== Human plasma lipids 2 hours after a control fat meal compared with before the meal ==

Healthy adults in a crossover nutrition study ate a test meal made with a blend of corn, safflower, sunflower and olive oils, which served as the control for a gamma-linolenic acid-rich borage oil meal. Plasma taken 2 hours after the meal is compared with plasma taken before it, with each volunteer tested on several days. Dietary fat reaches the blood as triacylglycerols packaged in chylomicrons.

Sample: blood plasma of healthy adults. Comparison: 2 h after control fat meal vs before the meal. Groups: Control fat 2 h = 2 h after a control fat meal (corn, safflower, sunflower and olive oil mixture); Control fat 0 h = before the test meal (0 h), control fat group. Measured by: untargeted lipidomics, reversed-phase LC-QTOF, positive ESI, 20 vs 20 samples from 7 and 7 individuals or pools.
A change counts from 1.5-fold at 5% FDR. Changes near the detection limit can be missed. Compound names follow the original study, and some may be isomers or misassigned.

Of 249 compounds tested, 25 were higher and none lower in “Control fat 2 h” than in “Control fat 0 h”.

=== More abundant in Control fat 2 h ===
* TG 42:2 | 33x
* TG 48:4 | 16x
* TG 44:2 | 11x
* TG 42:1 | 11x
* TG 46:2 | 11x
* TG 48:3 | 9.4x
* TG 48:5 | 8.5x
* TG 46:4 | 8.1x
* TG 42:3 | 6.8x
* TG 46:1 | 6.7x
* TG 40:1 | 6.2x
* TG 44:1 | 5.8x
* TG 46:3 | 5.6x
* TG 58:3 | 4.5x
* TG 56:2 | 4.4x
* TG 58:2 | 4.4x
* TG 60:3 | 4.2x
* TG 40:0 | 4.1x
* TG 44:0 | 3.5x
* TG 54:4 | 3.2x
* TG 60:2 | 3.2x
* TG 42:0 | 3.1x
* TG 56:1 | 3x
* TG 59:2 | 2.3x
* TG 58:1 | 2.3x

All the lipids found to rise significantly are triacylglycerols, consistent with fat absorbed from the meal entering the circulation. The largest increases are in short species of 40–48 total carbons such as TG 42:2, TG 48:4 and TG 44:2, although the added oils are rich in 18-carbon fatty acids. Longer species such as TG 56:2 and TG 58:2 rise too. The 20 replicates per group are repeated test days from 7 volunteers.